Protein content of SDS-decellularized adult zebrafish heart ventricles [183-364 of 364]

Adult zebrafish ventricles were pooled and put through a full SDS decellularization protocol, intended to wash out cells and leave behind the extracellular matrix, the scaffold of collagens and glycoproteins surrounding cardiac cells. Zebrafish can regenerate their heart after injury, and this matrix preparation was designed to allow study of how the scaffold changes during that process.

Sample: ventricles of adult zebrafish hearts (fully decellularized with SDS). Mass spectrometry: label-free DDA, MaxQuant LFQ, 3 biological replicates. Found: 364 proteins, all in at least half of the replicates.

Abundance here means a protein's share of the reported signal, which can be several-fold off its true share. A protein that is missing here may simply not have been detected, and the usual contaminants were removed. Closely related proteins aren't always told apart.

Gene	Name	Abundance (%)
A0A0R4IGX4	Troponin I4a	0.034
uqcrc1	Ubiquinol-cytochrome c reductase core protein I	0.034
pgam2	Phosphoglycerate mutase	0.033
mt-co2	Cytochrome c oxidase subunit 2	0.032
ctnna1	Catenin alpha-1	0.032
ak1	Adenylate kinase isoenzyme 1	0.032
cast	Calpastatin	0.032
ighv1-4	Immunoglobulin heavy variable 1-4	0.032
atp1b1a	Sodium/potassium-transporting ATPase subunit beta	0.032
sdha	Succinate dehydrogenase [ubiquinone] flavoprotein subunit, mitochondrial	0.031
cavin2b	Zgc:92231	0.031
anxa2a	Annexin	0.031
lamb1b	Laminin, beta 1b	0.031
apobb.1	Apolipoprotein Bb, tandem duplicate 1	0.031
elnb	Elastin b	0.03
acadm	Acyl-Coenzyme A dehydrogenase, C-4 to C-12 straight chain	0.03
cdh2	Cadherin-2	0.03
pfkpb	ATP-dependent 6-phosphofructokinase	0.03
A0A2R8QKL9	Transglutaminase 1 like 1	0.03
myoz2b	Myozenin 2b	0.03
col5a1	Collagen type V alpha-1	0.03
hspa9	Heat shock protein 9	0.029
ptrfb	Caveolae-associated protein 1b	0.029
ctnnb1	Catenin beta-1	0.029
etfb	Electron transfer flavoprotein subunit beta	0.029
echs1	Echs1 protein	0.029
fbn2b	Fibrillin 2	0.028
LOC100330353	Plakophilin 3b	0.028
anxa11b	Annexin	0.028
prdx2	Peroxiredoxin 2	0.028
slc2a1b	Solute carrier family 2 (facilitated glucose transporter), member 1b	0.028
add1	adducin 1 (Alpha)	0.027
itgb1b	Integrin beta	0.027
tmem256	Transmembrane protein 256	0.027
gstk1	Glutathione S-transferase kappa	0.026
bcat2	Branched-chain-amino-acid aminotransferase	0.026
phb2a	Prohibitin 2	0.025
ywhaba	14-3-3 protein beta/alpha-A	0.025
zgc:154046	Carnitine O-acetyltransferase	0.025
ivd	Isovaleryl Coenzyme A dehydrogenase	0.024
tgm2b	Protein-glutamine gamma-glutamyltransferase	0.024
mccc1	LOC792190 protein	0.024
lamb2	Laminin, beta 2 (laminin S)	0.024
mt-atp6	ATP synthase F(0) complex subunit a	0.024
etfdh	Electron transfer flavoprotein dehydrogenase	0.024
slc16a3	Monocarboxylate transporter 4b	0.024
mut	Methylmalonyl CoA mutase	0.024
bckdha	2-oxoisovalerate dehydrogenase subunit alpha	0.024
suclg1	Succinate--CoA ligase	0.023
sdhb	Succinate dehydrogenase [ubiquinone] iron-sulfur subunit, mitochondrial	0.023
cox6b1	Cytochrome c oxidase subunit	0.023
hspd1	Heat shock 60 protein 1	0.023
eci2	Enoyl-CoA delta isomerase 2	0.023
cox7a2l	Cytochrome c oxidase subunit 7A2-like, mitochondrial	0.023
c3a.1	Complement component c3a, duplicate 1	0.022
hsdl2	Hydroxysteroid dehydrogenase-like protein 2	0.022
ndufs3	NADH dehydrogenase (Ubiquinone) Fe-S protein 3, (NADH-coenzyme Q reductase)	0.022
tln1	Talin 1	0.022
itih3a.1	Inter-alpha-trypsin inhibitor heavy chain H3	0.022
mt-nd5	NADH-ubiquinone oxidoreductase chain 5	0.022
apoa1b	Apolipoprotein A-Ib	0.022
h2afy2	Core histone macro-H2A	0.022
pdlim5b	PDZ and LIM domain 5b	0.021
agla	Amylo-alpha-1, 6-glucosidase, 4-alpha-glucanotransferase a	0.021
nid1a	Nidogen 1a	0.021
mcamb	Gicerin	0.021
myh9b	Myosin, heavy chain 9b, non-muscle	0.02
ccdc141	Coiled-coil domain-containing 141	0.02
ralba	V-ral simian leukemia viral oncogene homolog Ba (ras-related)	0.02
ndufa9a	Ndufa9 protein	0.02
cav1	Caveolin	0.02
hspb11	Heat shock protein beta-11	0.02
uqcrq	Ubiquinol-cytochrome c reductase, complex III subunit VII	0.019
rps8	Small ribosomal subunit protein eS8	0.019
ablim1b	Actin-binding LIM protein 1b	0.019
mccc2	Methylcrotonoyl-Coenzyme A carboxylase 2 (Beta)	0.018
col1a1b	Collagen, type I, alpha 3	0.018
hsp90a.1	Heat shock protein HSP 90-alpha 1	0.018
A0A0R4IWD0	LIM domain-binding 3b	0.018
eef2l2	Eukaryotic translation elongation factor 2b	0.018
gapdh-2	Glyceraldehyde-3-phosphate dehydrogenase 2	0.018
fh	Fumarate hydratase, mitochondrial	0.018
alpl	Alkaline phosphatase	0.018
c1qbp	Zgc:110137 protein	0.018
idh3a	Isocitrate dehydrogenase	0.017
vclb	Vinculin b	0.017
ndufa10	NADH dehydrogenase [ubiquinone] 1 alpha subcomplex subunit 10, mitochondrial	0.017
tufm	Elongation factor Tu	0.017
mvp	Major vault protein	0.016
ndrg4	NDRG family member 4	0.016
A0A0R4IBQ7	Coagulation factor VIII, procoagulant component	0.016
hsc70	Heat shock cognate 70	0.016
lmo7a	LIM domain 7a	0.016
gdi2	Rab GDP dissociation inhibitor	0.016
pgam1a	Phosphoglycerate mutase	0.016
sfxn3	Sideroflexin	0.016
anxa11a	Annexin	0.016
col12a1a	Collagen, type XII, alpha 1a	0.015
flncb	Filamin C, gamma b (actin-binding protein 280)	0.015
dpt	Novel protein similar to vertebrate dermatopontin (DPT)	0.015
samm50b	Sorting and assembly machinery component 50 homolog B	0.014
zgc:153405	Si:dkey-108k21.21	0.014
dync1h1	Dynein cytoplasmic 1 heavy chain 1	0.014
mdh1ab	Malate dehydrogenase	0.014
ugp2a	UTP--glucose-1-phosphate uridylyltransferase	0.014
idh3b	Isocitrate dehydrogenase	0.014
rpsa	Small ribosomal subunit protein uS2	0.014
mmrn2a	Multimerin 2a	0.013
plekha7	Pleckstrin homology domain-containing family A member 7	0.013
rps3	Ribosomal protein S3	0.013
ndufs2	NADH:ubiquinone oxidoreductase core subunit S2	0.013
krt94	Zgc:153629 protein	0.013
rpl4	Ribosomal protein L4	0.013
ndufa11	NADH:ubiquinone oxidoreductase subunit A11	0.013
acads	Acyl-CoA dehydrogenase short chain	0.012
me2	Malic enzyme	0.012
rps25	Small ribosomal subunit protein eS25	0.012
rpl23a	Ribosomal protein L23a	0.012
cyb5r1	NADH-cytochrome b5 reductase	0.012
cox5aa	Cox5aa protein	0.012
nme2b.2	Nucleoside diphosphate kinase	0.012
pgm1	Phosphoglucomutase 1	0.011
lrrc15	Leucine-rich repeat-containing 15	0.011
rps9	Ribosomal protein S9	0.011
lama5	Laminin alpha 5	0.011
hp1bp3	Heterochromatin protein 1,-binding protein 3	0.011
acad9	Im:7141484 protein	0.011
rpl6	60S ribosomal protein L6	0.011
me3	Malic enzyme	0.011
c9	Complement component 9	0.01
lrrc17	Leucine rich repeat containing 17	0.01
dhrs2	Dehydrogenase/reductase (SDR family) member 4	0.01
histh1l1	Histone H1	0.01
tuba8l2	Tubulin alpha chain	0.01
si:ch211-5k11.6	Si:xx-by187g17.5 protein	0.0098
A0A2R8QI77	Periaxin	0.0098
aldh4a1	Delta-1-pyrroline-5-carboxylate dehydrogenase, mitochondrial	0.0097
khdrbs1a	Khdrbs1 protein	0.0096
ndufv1	NADH dehydrogenase [ubiquinone] flavoprotein 1, mitochondrial	0.0094
coq8a	Atypical kinase COQ8A, mitochondrial	0.0092
cpne1	Copine I	0.0092
nppa	Atrial natriuretic factor	0.0091
zgc:92880	Zgc:92880 protein	0.0091
eppk1	Epiplakin 1	0.009
fabp11a	Fatty acid-binding protein 11a	0.0088
rpl24	Large ribosomal subunit protein eL24	0.0088
anxa4	Annexin	0.0085
sptbn1	LOC553451 protein	0.0085
synm	Synemin, intermediate filament protein	0.0083
ywhae1	Tyrosine 3-monooxygenase/tryptophan 5-monooxygenase activation protein, epsilon polypeptide 1	0.0081
si:ch211-198b21.5	Collagen, type V, alpha 2a	0.0081
gb:co360592	NADH:ubiquinone oxidoreductase subunit B4	0.0081
ppp1cb	Serine/threonine-protein phosphatase	0.0078
synpo2lb	Synaptopodin 2-like b	0.0076
vcp	Transitional endoplasmic reticulum ATPase	0.0075
palm2	Paralemmin 2	0.0074
rpl7a	Ribosomal protein L7a	0.0073
nexn	Nexn protein	0.0072
hspb7	Heat shock protein family, member 7 (cardiovascular)	0.0072
rhoac/rhoaa/rhoab/…	Rho-related GTP-binding protein RhoA-C	0.0069
krt18	Keratin, type I cytoskeletal 18	0.0069
atp5e	ATP synthase F1 subunit epsilon	0.0069
A0A0R4ILV8	Collagen type XVIII alpha 1 chain b	0.0068
gstp1	Glutathione S-transferase pi	0.0064
cltcb	Clathrin heavy chain	0.0062
ppib	Peptidyl-prolyl cis-trans isomerase	0.0061
tns1b	Tensin 1b	0.0059
c4	Complement component 4	0.0058
aoc2	Amine oxidase	0.0058
rpl14	60S ribosomal protein L14	0.0055
A0A140LFY0	Nidogen 1b	0.0054
gpib	Glucose-6-phosphate isomerase	0.0053
cpt2	Carnitine O-palmitoyltransferase 2, mitochondrial	0.0052
xirp1	Xin actin-binding repeat-containing protein 1	0.0052
dspa	Desmoplakin-A	0.0051
cpne3	Copine III	0.005
ank2b	Ankyrin 2b, neuronal	0.0044
gsna	Gelsolin a	0.0038
tjp1b	Tight junction protein 1b	0.0036
crata	Carnitine O-acetyltransferase a	0.0033
higd2a	HIG1 hypoxia-inducible domain family, member 2A	0.0033
dsc2l	Desmocollin 2-like protein	0.0032